**Fry – FRY microtubule binding protein, Rattus norvegicus**

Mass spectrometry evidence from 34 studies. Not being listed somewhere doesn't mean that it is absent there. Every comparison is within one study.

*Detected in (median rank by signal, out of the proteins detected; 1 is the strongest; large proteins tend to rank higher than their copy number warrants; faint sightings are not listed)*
  heart | rank 1400 of 6400 (3 studies, 830 to 2000)
  left atrium | rank 1400 of 5600 (1 study)
  frontal cortex | rank 1500 of 5800 (2 studies, 940 to 2000)
  right atrium | rank 1500 of 5700 (1 study)
  left ventricle | rank 1600 of 5400 (1 study)
  right ventricle | rank 1700 of 5300 (1 study)
  medial prefrontal cortex | rank 1600 of 4500 (1 study)
  heart left ventricle | rank 1400 of 3300 (3 studies, 970 to 2200)
  RCS cells | rank 1500 of 3400 (1 study)
  nucleus accumbens | rank 2100 of 5900 (2 studies, 1200 to 3000)
  brain | rank 2200 of 6100 (2 studies, 1700 to 2700)
  spinal cord | rank 2400 of 6700 (2 studies, 2000 to 2900)
  cerebral cortex | rank 2000 of 3900 (1 study)
  submandibular gland | rank 2200 of 4700 (1 study)
  medial amygdala | rank 2200 of 4500 (1 study)
  hippocampus | rank 2500 of 5600 (5 studies, 1200 to 3400)
  neurointermediate lobe of pituitary | rank 2900 of 7400 (2 studies, 2600 to 3200)
  cerebellum molecular layer | rank 2500 of 5100 (1 study)
  cardiomyocytes | rank 2700 of 5500 (1 study)
  neocortex | rank 2100 of 3300 (1 study)
  NR8383 cells | rank 3100 of 6000 (1 study)
  cerebellar white matter | rank 2900 of 4900 (1 study)
  cortical neurons | rank 2900 of 4700 (1 study)
  primitive heart tube | rank 3800 of 7100 (1 study)

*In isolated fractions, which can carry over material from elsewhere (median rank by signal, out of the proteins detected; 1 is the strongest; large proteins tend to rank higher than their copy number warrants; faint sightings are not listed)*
  frontal cortex, synaptosomes | rank 890 of 6700 (1 study)
  brain, synaptic vesicles | rank 840 of 3200 (1 study)

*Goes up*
  7-day myotubes vs undifferentiated myoblasts — membrane-enriched fraction of rat L6 myoblast cell line differentiated into myotubes — 2.3-fold (n=3)

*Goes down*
  Torin1 vs untreated, wild type — rat RCS chondrosarcoma cells — 2-fold (n=4)
  Torin1 vs untreated, Tex264 knockout — rat RCS chondrosarcoma cells — 2.3-fold (n=4)
  cryoapplication spinal cord injury site vs intact (15 h) — spinal cord of adult Sprague-Dawley rats — 1.9-fold (n=2)

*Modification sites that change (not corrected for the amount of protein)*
  S1876 phosphorylation (A0A0G2K749): hyperosmotic stress vs untreated — differentiated rat L6 myotubes — 3.4-fold higher (n=3)
  S1879 phosphorylation (A0A0G2K749): DNP vs untreated — differentiated rat L6 myotubes — 4-fold higher (n=4)
  S1879 phosphorylation (A0A0G2K749): hyperosmotic stress vs untreated — differentiated rat L6 myotubes — 4.3-fold higher (n=3)
  S2380 phosphorylation (A0A0G2K749): DNP vs untreated — differentiated rat L6 myotubes — 2.4-fold higher (n=4)